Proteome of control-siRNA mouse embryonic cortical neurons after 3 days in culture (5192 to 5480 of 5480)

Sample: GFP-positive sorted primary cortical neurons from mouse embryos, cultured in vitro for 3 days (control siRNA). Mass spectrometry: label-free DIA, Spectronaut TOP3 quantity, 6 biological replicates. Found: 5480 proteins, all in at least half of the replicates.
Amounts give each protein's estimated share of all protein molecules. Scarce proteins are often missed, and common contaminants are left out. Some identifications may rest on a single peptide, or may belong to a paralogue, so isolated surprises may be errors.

Luzp1 (Leucine zipper protein 1): 5.5 ppm; Sptlc2 (Serine palmitoyltransferase 2): 5.5 ppm; Scly (Selenocysteine lyase): 5.4 ppm; Syt11 (Synaptotagmin-11): 5.4 ppm; Wdr35 (WD repeat-containing protein 35): 5.4 ppm; DSCC1 (Sister chromatid cohesion protein DCC1): 5.4 ppm; Gale (UDP-glucose 4-epimerase): 5.4 ppm; Ddx52 (Probable ATP-dependent RNA helicase DDX52): 5.4 ppm; Mtr (Methionine synthase): 5.4 ppm; Lrrc8a (Volume-regulated anion channel subunit LRRC8A): 5.4 ppm; Sacs (Sacsin): 5.4 ppm; Sall1 (Sal-like protein 1): 5.4 ppm.
Tgfbrap1 (Transforming growth factor-beta receptor-associated protein 1): 5.4 ppm; Prkag1 (5'-AMP-activated protein kinase subunit gamma-1): 5.4 ppm; Plcb3 (1-phosphatidylinositol 4,5-bisphosphate phosphodiesterase beta-3): 5.4 ppm; Aasdhppt (L-aminoadipate-semialdehyde dehydrogenase-phosphopantetheinyl transferase): 5.4 ppm; Lipa (Lysosomal acid lipase/cholesteryl ester hydrolase): 5.3 ppm; Matcap1 (Microtubule-associated tyrosine carboxypeptidase 1): 5.3 ppm; Ptprk (Receptor-type tyrosine-protein phosphatase kappa): 5.3 ppm; Cul7 (Cullin-7): 5.3 ppm; Tbp (TATA-box-binding protein): 5.3 ppm; Cit (Citron Rho-interacting kinase): 5.3 ppm; Snap23 (Synaptosomal-associated protein 23): 5.3 ppm; Fam120b (Constitutive coactivator of peroxisome proliferator-activated receptor gamma): 5.3 ppm.
Gucy1b1 (Guanylate cyclase soluble subunit beta-1): 5.3 ppm; Lmf2 (Lipase maturation factor 2): 5.3 ppm; Spire1 (Protein spire homolog 1): 5.3 ppm; Ppp2ca (Serine/threonine-protein phosphatase 2A catalytic subunit alpha isoform): 5.3 ppm; Mpdz (Multiple PDZ domain protein): 5.3 ppm; Polr3c (DNA-directed RNA polymerase III subunit RPC3): 5.2 ppm; Snx24 (Sorting nexin-24): 5.2 ppm; Plin3 (Perilipin-3): 5.2 ppm; Zfp41 (Zinc finger protein 41): 5.2 ppm; Igf1r (Insulin-like growth factor 1 receptor): 5.2 ppm; Tle5 (TLE family member 5): 5.2 ppm; Serpinb5 (Serpin B5): 5.2 ppm.
Thada (tRNA (32-2'-O)-methyltransferase regulator THADA): 5.2 ppm; Q9CRW3 (UPF0538 protein C2orf76 homolog): 5.2 ppm; Med13l (Mediator of RNA polymerase II transcription subunit 13-like): 5.2 ppm; Exoc6 (Exocyst complex component 6): 5.2 ppm; Cyb5r4 (Cytochrome b5 reductase 4): 5.2 ppm; Kmt5c (Histone-lysine N-methyltransferase KMT5C): 5.2 ppm; Ubap1 (Ubiquitin-associated protein 1): 5.2 ppm; Pigu (GPI-anchor transamidase component PIGU): 5.2 ppm; Snrk (SNF-related serine/threonine-protein kinase): 5.2 ppm; Pclo (Protein piccolo): 5.2 ppm; Sema4b (Semaphorin-4B): 5.1 ppm; Trim35 (E3 ubiquitin-protein ligase TRIM35): 5.1 ppm.
Pan2 (PAN2-PAN3 deadenylation complex catalytic subunit Pan2): 5.1 ppm; Man1b1 (Endoplasmic reticulum mannosyl-oligosaccharide 1,2-alpha-mannosidase): 5.1 ppm; Yeats2 (YEATS domain-containing protein 2): 5.1 ppm; Actr8 (Actin-related protein 8): 5.1 ppm; C2cd5 (C2 domain-containing protein 5): 5.1 ppm; Rraga (Ras-related GTP-binding protein A): 5.1 ppm; Gemin7 (Gem-associated protein 7): 5.1 ppm; Phlpp1 (PH domain leucine-rich repeat-containing protein phosphatase 1): 5.1 ppm; Ogfod1 (Prolyl 3-hydroxylase OGFOD1): 5.1 ppm; Vti1a (Vesicle transport through interaction with t-SNAREs homolog 1A): 5.1 ppm; Tmem126b (Complex I assembly factor TMEM126B, mitochondrial): 5.1 ppm; Osbpl10 (Oxysterol-binding protein-related protein 10): 5.1 ppm.
Fgd1 (FYVE, RhoGEF and PH domain-containing protein 1): 5 ppm; Man1a2 (Mannosyl-oligosaccharide 1,2-alpha-mannosidase IB): 5 ppm; Tti2 (TELO2-interacting protein 2): 5 ppm; Rph3a (Rabphilin-3A): 5 ppm; Papolg (Poly(A) polymerase gamma): 5 ppm; Ly6h (Lymphocyte antigen 6H): 5 ppm; Usp46/Usp12 (Ubiquitin carboxyl-terminal hydrolase 46): 5 ppm; Haus5 (HAUS augmin-like complex subunit 5): 5 ppm; Gpr89 (Golgi pH regulator): 4.9 ppm; Qrsl1 (Glutamyl-tRNA(Gln) amidotransferase subunit A, mitochondrial): 4.9 ppm; Chga (Chromogranin-A): 4.9 ppm; Tti1 (TELO2-interacting protein 1 homolog): 4.9 ppm.
B4galnt1 (Beta-1,4 N-acetylgalactosaminyltransferase 1): 4.9 ppm; Gemin8 (Gem-associated protein 8): 4.9 ppm; Ccm2 (Cerebral cavernous malformations protein 2 homolog): 4.9 ppm; Topbp1 (DNA topoisomerase 2-binding protein 1): 4.9 ppm; Ercc4 (DNA repair endonuclease XPF): 4.8 ppm; Nsun6 (tRNA (cytosine(72)-C(5))-methyltransferase NSUN6): 4.8 ppm; Ift122 (Intraflagellar transport protein 122 homolog): 4.8 ppm; Tmem59 (Transmembrane protein 59): 4.8 ppm; Fam241a (Uncharacterized protein FAM241A): 4.8 ppm; Mt1 (Metallothionein-1): 4.8 ppm; Sdhaf2 (Succinate dehydrogenase assembly factor 2, mitochondrial): 4.8 ppm; Sfn (14-3-3 protein sigma): 4.8 ppm.
Exd2 (Exonuclease 3'-5' domain-containing protein 2): 4.8 ppm; Wdr54 (WD repeat-containing protein 54): 4.8 ppm; Fkbpl (FK506-binding protein-like): 4.8 ppm; Msl3 (MSL complex subunit 3): 4.8 ppm; Notch2 (Neurogenic locus notch homolog protein 2): 4.8 ppm; Appbp2 (Amyloid protein-binding protein 2): 4.8 ppm; Ubac1 (Ubiquitin-associated domain-containing protein 1): 4.7 ppm; Haus7 (HAUS augmin-like complex subunit 7): 4.7 ppm; Sh3bgrl2 (SH3 domain-binding glutamic acid-rich-like protein 2): 4.7 ppm; C2cd2l (Phospholipid transfer protein C2CD2L): 4.7 ppm; Nlgn3 (Neuroligin-3): 4.7 ppm; Rictor (Rapamycin-insensitive companion of mTOR): 4.7 ppm.
Sox9 (Transcription factor SOX-9): 4.7 ppm; Gprasp2 (G-protein coupled receptor-associated sorting protein 2): 4.7 ppm; Odc1 (Ornithine decarboxylase): 4.7 ppm; Thra (Thyroid hormone receptor alpha): 4.7 ppm; Cdkn2c (Cyclin-dependent kinase 4 inhibitor C): 4.7 ppm; Mpp3 (MAGUK p55 subfamily member 3): 4.6 ppm; Sirpa (Tyrosine-protein phosphatase non-receptor type substrate 1): 4.6 ppm; Man2a2 (Alpha-mannosidase 2x): 4.6 ppm; Rgs6 (Regulator of G-protein signaling 6): 4.6 ppm; Nfrkb (Nuclear factor related to kappa-B-binding protein): 4.6 ppm; Nos1ap (Carboxyl-terminal PDZ ligand of neuronal nitric oxide synthase protein): 4.6 ppm; Elovl5 (Very long chain fatty acid elongase 5): 4.6 ppm.
Dennd1a (DENN domain-containing protein 1A): 4.6 ppm; Dhx40 (Probable ATP-dependent RNA helicase DHX40): 4.6 ppm; Znf704 (Zinc finger protein 704): 4.6 ppm; Tubgcp4 (Gamma-tubulin complex component 4): 4.6 ppm; Habp4 (Intracellular hyaluronan-binding protein 4): 4.6 ppm; Map2k3 (Dual specificity mitogen-activated protein kinase kinase 3): 4.6 ppm; Ttc19 (Tetratricopeptide repeat protein 19, mitochondrial): 4.6 ppm; Rad54l2 (Helicase ARIP4): 4.6 ppm; Lpgat1 (Acyl-CoA:lysophosphatidylglycerol acyltransferase 1): 4.5 ppm; Trit1 (tRNA dimethylallyltransferase): 4.5 ppm; Chek1 (Serine/threonine-protein kinase Chk1): 4.5 ppm; Lipe (Hormone-sensitive lipase): 4.5 ppm.
Gucy1a1 (Guanylate cyclase soluble subunit alpha-1): 4.5 ppm; Trim41 (E3 ubiquitin-protein ligase TRIM41): 4.5 ppm; Srr (Serine racemase): 4.5 ppm; Eapp (E2F-associated phosphoprotein): 4.5 ppm; Shank2 (SH3 and multiple ankyrin repeat domains protein 2): 4.4 ppm; Dop1a (Protein DOP1A): 4.4 ppm; Fgfr1 (Fibroblast growth factor receptor 1): 4.4 ppm; Cdk5rap2 (CDK5 regulatory subunit-associated protein 2): 4.4 ppm; Tns3 (Tensin-3): 4.4 ppm; Znf518b (Zinc finger protein 518B): 4.4 ppm; Rmnd5a (E3 ubiquitin-protein ligase RMND5A): 4.4 ppm; Cntrob (Centrobin): 4.4 ppm.
Ralgapa1 (Ral GTPase-activating protein subunit alpha-1): 4.4 ppm; Fat4 (Protocadherin Fat 4): 4.4 ppm; Cenpt (Centromere protein T): 4.4 ppm; Arfgef2 (Brefeldin A-inhibited guanine nucleotide-exchange protein 2): 4.4 ppm; Gnb5 (Guanine nucleotide-binding protein subunit beta-5): 4.3 ppm; Rtn2 (Reticulon-2): 4.3 ppm; Znf865 (Zinc finger protein 865): 4.3 ppm; Pald1 (Paladin): 4.3 ppm; Mars2 (Methionine--tRNA ligase, mitochondrial): 4.3 ppm; Fuca1 (Tissue alpha-L-fucosidase): 4.3 ppm; Trim26 (Tripartite motif-containing protein 26): 4.3 ppm; Nubpl (Iron-sulfur cluster transfer protein NUBPL): 4.3 ppm.
Mkln1 (Muskelin): 4.3 ppm; Ilvbl (2-hydroxyacyl-CoA lyase 2): 4.3 ppm; Dock3 (Dedicator of cytokinesis protein 3): 4.3 ppm; Dnaaf9 (Dynein axonemal assembly factor 9): 4.3 ppm; Uxs1 (UDP-glucuronic acid decarboxylase 1): 4.2 ppm; Mcf2l (Guanine nucleotide exchange factor DBS): 4.2 ppm; Ttf1 (Transcription termination factor 1): 4.2 ppm; Slc25a24 (Mitochondrial adenyl nucleotide antiporter SLC25A24): 4.2 ppm; Pex1 (Peroxisomal ATPase PEX1): 4.2 ppm; Smad5 (Mothers against decapentaplegic homolog 5): 4.2 ppm; Agtpbp1 (Cytosolic carboxypeptidase 1): 4.2 ppm; Prr14 (Proline-rich protein 14): 4.2 ppm.
Polr3e (DNA-directed RNA polymerase III subunit RPC5): 4.2 ppm; Zer1 (Protein zer-1 homolog): 4.2 ppm; Sts (Steryl-sulfatase): 4.1 ppm; Rigi (Antiviral innate immune response receptor RIG-I): 4.1 ppm; Phospho2 (Pyridoxal phosphate phosphatase PHOSPHO2): 4.1 ppm; Vps13c (Intermembrane lipid transfer protein VPS13C): 4.1 ppm; Creg1 (Protein CREG1): 4.1 ppm; Rims2 (Regulating synaptic membrane exocytosis protein 2): 4.1 ppm; Ptov1 (Prostate tumor-overexpressed gene 1 protein homolog): 4.1 ppm; Ntrk2 (BDNF/NT-3 growth factors receptor): 4.1 ppm; Dph5 (Diphthine methyl ester synthase): 4 ppm; Arhgef10l (Rho guanine nucleotide exchange factor 10-like protein): 4 ppm.
Zswim8 (Zinc finger SWIM domain-containing protein 8): 4 ppm; Eef2k (Eukaryotic elongation factor 2 kinase): 4 ppm; Kctd10 (BTB/POZ domain-containing adapter for CUL3-mediated RhoA degradation protein 3): 4 ppm; Rgl2 (Ral guanine nucleotide dissociation stimulator-like 2): 4 ppm; Paox (Peroxisomal N(1)-acetyl-spermine/spermidine oxidase): 4 ppm; Atp6v0a2 (V-type proton ATPase 116 kDa subunit a 2): 4 ppm; Sec11c (Signal peptidase complex catalytic subunit SEC11C): 4 ppm; Prox1 (Prospero homeobox protein 1): 3.9 ppm; Cntn1 (Contactin-1): 3.9 ppm; Akr1b8 (Aldose reductase-related protein 2): 3.9 ppm; Senp1 (Sentrin-specific protease 1): 3.9 ppm; Mga (MAX gene-associated protein): 3.9 ppm.
Usp36 (Ubiquitin carboxyl-terminal hydrolase 36): 3.9 ppm; Pipox (Peroxisomal sarcosine oxidase): 3.9 ppm; Gpc2 (Glypican-2): 3.8 ppm; Apc2 (Adenomatous polyposis coli protein 2): 3.8 ppm; Mef2c (Myocyte-specific enhancer factor 2C): 3.8 ppm; Flywch2 (FLYWCH family member 2): 3.8 ppm; Bsn (Protein bassoon): 3.8 ppm; Plod1 (Procollagen-lysine,2-oxoglutarate 5-dioxygenase 1): 3.8 ppm; Plekhm2 (Pleckstrin homology domain-containing family M member 2): 3.8 ppm; Wdr73 (Integrator complex assembly factor WDR73): 3.8 ppm; Hist1h2af/H2ac12/H2ac15 (Histone H2A type 1-F): 3.8 ppm; Brat1 (Integrator complex assembly factor BRAT1): 3.8 ppm.
Uaca (Uveal autoantigen with coiled-coil domains and ankyrin repeats): 3.8 ppm; Mbnl2 (Muscleblind-like protein 2): 3.8 ppm; Gusb (Beta-glucuronidase): 3.7 ppm; Gbp3 (Guanylate-binding protein 3): 3.7 ppm; Phf12 (PHD finger protein 12): 3.7 ppm; Smarcd2 (SWI/SNF-related matrix-associated actin-dependent regulator of chromatin subfamily D member 2): 3.7 ppm; Hdhd3 (Haloacid dehalogenase-like hydrolase domain-containing protein 3): 3.7 ppm; Dennd2a (DENN domain-containing protein 2A): 3.7 ppm; Isg15 (Ubiquitin-like protein ISG15): 3.7 ppm; Tanc1 (Protein TANC1): 3.7 ppm; Aar2 (Protein AAR2 homolog): 3.7 ppm; Grk6 (G protein-coupled receptor kinase 6): 3.7 ppm.
Slc8a2 (Sodium/calcium exchanger 2): 3.7 ppm; Rrp8 (Ribosomal RNA-processing protein 8): 3.6 ppm; Ca2 (Carbonic anhydrase 2): 3.6 ppm; Tor2a (Torsin-2A): 3.6 ppm; Zdhhc21 (Palmitoyltransferase ZDHHC21): 3.6 ppm; Naca (Nascent polypeptide-associated complex subunit alpha, muscle-specific form): 3.6 ppm; Chtf18 (Chromosome transmission fidelity protein 18 homolog): 3.6 ppm; Kcnab2 (Voltage-gated potassium channel subunit beta-2): 3.6 ppm; Mcrs1 (Microspherule protein 1): 3.6 ppm; Celf6 (CUGBP Elav-like family member 6): 3.5 ppm; Fer (Tyrosine-protein kinase Fer): 3.5 ppm; Kdm5a (Lysine-specific demethylase 5A): 3.5 ppm.
Abhd17b (Alpha/beta hydrolase domain-containing protein 17B): 3.5 ppm; Kif13a (Kinesin-like protein KIF13A): 3.5 ppm; Gsdme (Gasdermin-E): 3.5 ppm; Tmed8 (Protein TMED8): 3.5 ppm; Bub1b (Mitotic checkpoint serine/threonine-protein kinase BUB1 beta): 3.5 ppm; Rnasel (2-5A-dependent ribonuclease): 3.5 ppm; Cep120 (Centrosomal protein of 120 kDa): 3.5 ppm; Carmil3 (Capping protein, Arp2/3 and myosin-I linker protein 3): 3.5 ppm; Dop1b (Protein DOP1B): 3.5 ppm; Mboat7 (Membrane-bound acylglycerophosphatidylinositol O-acyltransferase MBOAT7): 3.5 ppm; Rbm12b1 (RNA-binding protein 12B-A): 3.4 ppm; Erbin (Erbin): 3.4 ppm.
Usp34 (Ubiquitin carboxyl-terminal hydrolase 34): 3.4 ppm; Dennd5a (DENN domain-containing protein 5A): 3.4 ppm; Mttp (Microsomal triglyceride transfer protein large subunit): 3.4 ppm; Ncapg2 (Condensin-2 complex subunit G2): 3.4 ppm; Map3k4 (Mitogen-activated protein kinase kinase kinase 4): 3.4 ppm; Arf1 (ADP-ribosylation factor 1): 3.4 ppm; Csnk1g3 (Casein kinase I isoform gamma-3): 3.4 ppm; Ubr1 (E3 ubiquitin-protein ligase UBR1): 3.4 ppm; Pof1b (Protein POF1B): 3.3 ppm; Robo1/Robo2 (Roundabout homolog 1): 3.3 ppm; Ncoa3 (Nuclear receptor coactivator 3): 3.3 ppm; Cops9 (COP9 signalosome complex subunit 9): 3.3 ppm.
Zbtb17 (Zinc finger and BTB domain-containing protein 17): 3.3 ppm; Panx1 (Pannexin-1): 3.3 ppm; Sphkap (A-kinase anchor protein SPHKAP): 3.2 ppm; Cdkl5 (Cyclin-dependent kinase-like 5): 3.2 ppm; Lrp8 (Low-density lipoprotein receptor-related protein 8): 3.2 ppm; St7 (Suppressor of tumorigenicity 7 protein): 3.2 ppm; Dusp12 (Dual specificity protein phosphatase 12): 3.2 ppm; Gpr107 (Protein GPR107): 3.1 ppm; Drosha (Ribonuclease 3): 3.1 ppm; Zik1 (Zinc finger protein interacting with ribonucleoprotein K): 3.1 ppm; Kdm3a (Lysine-specific demethylase 3A): 3.1 ppm; Dsn1 (Kinetochore-associated protein DSN1 homolog): 3.1 ppm.
Naa16 (N-alpha-acetyltransferase 16, NatA auxiliary subunit): 3.1 ppm; Nrip1 (Nuclear receptor-interacting protein 1): 3 ppm; Nckipsd (NCK-interacting protein with SH3 domain): 3 ppm; Lrrc49 (Leucine-rich repeat-containing protein 49): 3 ppm; Ttbk1 (Tau-tubulin kinase 1): 3 ppm; Plxna3 (Plexin-A3): 3 ppm; Hycc1 (Hyccin): 3 ppm; Plekha7 (Pleckstrin homology domain-containing family A member 7): 3 ppm; Mrpl10 (Large ribosomal subunit protein uL10m): 3 ppm; Ctu1 (Cytoplasmic tRNA 2-thiolation protein 1): 2.9 ppm; Pnck (Calcium/calmodulin-dependent protein kinase type 1B): 2.9 ppm; Iqsec1 (IQ motif and SEC7 domain-containing protein 1): 2.8 ppm.
Skt (Sickle tail protein): 2.8 ppm; Ddx31 (ATP-dependent DNA helicase DDX31): 2.8 ppm; Klf3 (Krueppel-like factor 3): 2.8 ppm; Sox8 (Transcription factor SOX-8): 2.8 ppm; Osbpl5 (Oxysterol-binding protein-related protein 5): 2.8 ppm; Stk16 (Serine/threonine-protein kinase 16): 2.8 ppm; Scrn3 (Secernin-3): 2.7 ppm; Tpbg (Trophoblast glycoprotein): 2.7 ppm; Plekho1 (Pleckstrin homology domain-containing family O member 1): 2.7 ppm; Rbm38 (RNA-binding protein 38): 2.7 ppm; Lamb2 (Laminin subunit beta-2): 2.7 ppm; Pcsk1n (ProSAAS): 2.6 ppm.
Xpc (DNA repair protein complementing XP-C cells homolog): 2.6 ppm; Gas7 (Growth arrest-specific protein 7): 2.6 ppm; Sparcl1 (SPARC-like protein 1): 2.6 ppm; Slc12a4 (Solute carrier family 12 member 4): 2.6 ppm; Scrt2 (Transcriptional repressor scratch 2): 2.6 ppm; Smad3 (Mothers against decapentaplegic homolog 3): 2.5 ppm; Kif23 (Kinesin-like protein KIF23): 2.5 ppm; Naf1 (H/ACA ribonucleoprotein complex non-core subunit NAF1): 2.5 ppm; Dync2h1 (Cytoplasmic dynein 2 heavy chain 1): 2.4 ppm; Ubr2 (E3 ubiquitin-protein ligase UBR2): 2.4 ppm; Dock4 (Dedicator of cytokinesis protein 4): 2.4 ppm; H2bc26/H2bu2 (Histone H2B type 3-B): 2.3 ppm.
Rxra (Retinoic acid receptor RXR-alpha): 2.3 ppm.